rplU (Large ribosomal subunit protein bL21) in Pseudomonas aeruginosa

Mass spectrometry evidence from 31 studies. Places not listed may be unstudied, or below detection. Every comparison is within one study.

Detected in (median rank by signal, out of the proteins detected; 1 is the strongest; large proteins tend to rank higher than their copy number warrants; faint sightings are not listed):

  cultured cells (Pseudomonas aeruginosa with Pseudomonas phage phiKZ) [no. 24 of 3000 (2 studies, 6 to 41)]
  cultured cells (Pseudomonas aeruginosa with Pseudomonas phage WCHPA-P1) [no. 31 of 3400 (1 study)]
  intracellular in epithelial cells (Pseudomonas aeruginosa with Homo sapiens) [no. 60 of 4200 (1 study)]
  cultured cells [no. 90 of 2500 (22 studies, middle half 56 to 150)]

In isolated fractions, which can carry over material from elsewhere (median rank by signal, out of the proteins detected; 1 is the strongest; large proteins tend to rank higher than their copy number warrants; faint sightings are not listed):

  cultured cells, extracellular vesicles [no. 12 of 1500 (2 studies, 3 to 22)]
  cultured cells, membranes [no. 30 of 2000 (2 studies, 24 to 37)]
  cultured cells, soluble fraction [no. 35 of 2200 (1 study)]
  cultured cells, polyphosphate granule-enriched pellet [no. 41 of 720 (1 study)]
  cultured cells, outer membrane [no. 54 of 490 (1 study)]
  cultured cells, cell surface [no. 240 of 930 (1 study)]

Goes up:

  SsoPox W263I lactonase vs inactive SsoPox 5A8 [Pseudomonas aeruginosa PA14 cultures]: 2x (n=4)
  SsoPox W263I plus GcL lactonases vs inactive SsoPox 5A8 [Pseudomonas aeruginosa PA14 cultures]: 1.9x (n=4)
  nutrient-replete growth vs 48 h nitrogen starvation [Pseudomonas aeruginosa UCBPP-PA14 cells in MOPS minimal medium]: 3.9x (n=4)

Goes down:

  6 h vs 1 h of growth [Pseudomonas aeruginosa PA14 liquid cultures]: 3.7x (n=4)
  10 h vs 1 h of growth [Pseudomonas aeruginosa PA14 liquid cultures]: 4.1x (n=4)